Thioredoxin-related transmembrane protein 2 (TMX2), Sus scrofa

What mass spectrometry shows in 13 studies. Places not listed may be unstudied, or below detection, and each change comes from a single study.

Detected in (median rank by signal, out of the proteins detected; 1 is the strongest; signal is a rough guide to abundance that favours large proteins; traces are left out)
  heart; no. 1100 of 2400 (1 study)
  pancreas; no. 2000 of 6500 (2 studies)
  proximal colon; no. 1700 of 3500 (1 study)
  pancreatic ductal organoids; no. 2600 of 8300 (1 study)
  lung; no. 2700 of 6100 (1 study)
  left atrium; no. 2600 of 5200 (1 study)
  right atrium; no. 2600 of 5200 (1 study)
  jejunum; no. 2200 of 3500 (1 study)
  caudate nucleus; no. 2800 of 5100 (1 study)
  anterior pituitary cells; no. 3100 of 6400 (1 study)
  endometrium; no. 3000 of 5100 (1 study)
  cerebral cortex; no. 2900 of 4600 (1 study)
  liver; no. 3300 of 5600 (1 study)
  left ventricle; no. 3100 of 5000 (1 study)
  right ventricle; no. 3200 of 5000 (1 study)

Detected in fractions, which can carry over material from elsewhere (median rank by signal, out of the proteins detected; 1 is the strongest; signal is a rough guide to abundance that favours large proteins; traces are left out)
  gastric parietal cells, stimulation-associated vesicles; no. 680 of 2400 (1 study)

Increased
  6 months vs 0 months old, large-body Lijiang pigs — longissimus dorsi muscle of large-body Lijiang pigs — 1.7x (n=3)
  6 months vs 0 months old, small-body Lijiang pigs — longissimus dorsi muscle of small-body Lijiang pigs — 1.7x (n=3)